# Plasma metabolites in humans after 71 hours of high-dose glucagon versus saline infusion, HILIC negative mode

Healthy adults with overweight or obesity were randomly assigned to 72 hours of continuous intravenous saline or glucagon at 25 ng/kg/min as inpatients, and fasted plasma was sampled near the end. Glucagon drives the liver to produce glucose from amino acids and other precursors and to burn fatty acids, producing ketone bodies.

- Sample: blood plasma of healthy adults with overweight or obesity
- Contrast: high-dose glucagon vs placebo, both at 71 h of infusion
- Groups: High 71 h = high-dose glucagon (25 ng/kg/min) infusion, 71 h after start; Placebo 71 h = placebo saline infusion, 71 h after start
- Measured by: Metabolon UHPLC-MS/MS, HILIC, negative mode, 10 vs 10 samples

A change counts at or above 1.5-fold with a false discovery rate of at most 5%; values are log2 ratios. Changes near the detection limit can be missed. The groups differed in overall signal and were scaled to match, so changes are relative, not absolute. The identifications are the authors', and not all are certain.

Of 106 compounds tested, 12 were higher and 12 lower in “High 71 h” than in “Placebo 71 h”.

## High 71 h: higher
metabolite,log2_fold_change,replicates_agreeing,q
3-Hydroxybutyric acid,+3.1,10/10,4e-06
Arabinose,+2.1,9/10,0.03
Homocitrulline,+1.4,10/10,0.001
N-Formylanthranilic acid,+1.2,10/10,0.0002
Mannose,+1.1,10/10,0.0002
2-Oxobutyric acid,+0.9,10/10,0.003
Phenylpyruvic acid,+0.9,9/10,0.004
2-Hydroxybutyric acid or 2-Hydroxyisobutyric acid,+0.8,10/10,0.001
Hydantoin-5-propionic acid,+0.8,9/10,0.03
N-Acetyl-beta-alanine,+0.7,10/10,0.005
Suberic acid,+0.7,10/10,0.04
Mannonic acid (tentative),+0.7,8/10,0.01

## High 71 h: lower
name,log2_fold_change,replicates_agreeing,q
S-Methylcysteine,-2.7,10/10,9e-06
Galactonic acid,-2.5,9/10,0.003
N-delta-Acetylornithine,-2.1,10/10,0.0009
Glycerophosphoglycerol,-1.6,10/10,0.01
"2,3-Dihydroxybutyric acid",-1.6,10/10,0.0002
"2,3-Dihydroxyisovaleric acid",-1.1,10/10,0.009
Guanidoacetic acid,-1.0,10/10,0.004
N-Acetylglutamine,-0.9,10/10,0.003
Orotidine,-0.8,10/10,0.001
Arabonic acid or Xylonic acid,-0.7,10/10,0.0005
Pentonic acid (tentative),-0.6,10/10,0.04
N6-Acetyllysine,-0.6,10/10,0.003

3-Hydroxybutyrate was over eightfold higher, and 2-oxobutyrate and 2-hydroxybutyrate, products of threonine and methionine catabolism, were also raised. Guanidinoacetate and several acetylated amino acids were lower, consistent with increased amino acid breakdown. Because separate groups of people are compared, differences in diet-derived sugars and sugar acids such as arabinose and galactonate may partly reflect individual variation rather than the hormone.